Mus musculus Type-1 angiotensin II receptor A (Agtr1a)

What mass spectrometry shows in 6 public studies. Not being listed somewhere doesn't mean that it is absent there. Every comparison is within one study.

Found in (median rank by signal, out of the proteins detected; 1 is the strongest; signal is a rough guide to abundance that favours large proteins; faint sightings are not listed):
• kidney glomerulus: rank 3300 of 8800 (1 study)
• glomerulus: rank 2800 of 4000 (1 study)
• glomeruli: rank 5200 of 9700 (1 study)
• liver: rank 4900 of 7200 (1 study)

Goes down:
• Lrrc58 siRNA B vs scramble siRNA — primary hepatocytes isolated from mouse liver, cultured — 1.4× (n=5)
• hepatocyte Tsc1 knockout with RagA GTP vs wild type — livers of adult female mice after 24 h fasting — 1.5× (n=4)